Caenorhabditis elegans EGF-like domain-containing protein (fbn-1)

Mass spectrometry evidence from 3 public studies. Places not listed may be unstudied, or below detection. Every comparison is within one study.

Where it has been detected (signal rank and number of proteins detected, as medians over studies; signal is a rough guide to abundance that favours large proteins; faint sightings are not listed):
* young adult — rank 3200 of 5400 (1 study)

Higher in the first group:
* whole wild-type Caenorhabditis elegans worms grown on E. coli | metformin (100 mM) vs untreated, in wild-type worms | 1.6x (n=3)

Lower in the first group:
* whole L1 larvae of Caenorhabditis elegans (wild type N2) | UV-B (60 mJ/cm2, 6 h) vs mock treatment | 20x (n=5)
* whole L1 larvae of Caenorhabditis elegans lin-52(n771) mutants | UV-B (60 mJ/cm2, 6 h) vs mock treatment | 26x (n=5)
* 1-day-old adult Caenorhabditis elegans wild-type worms | cisplatin (300 ug/ml, 6 h) vs untreated | 1.9x (n=4)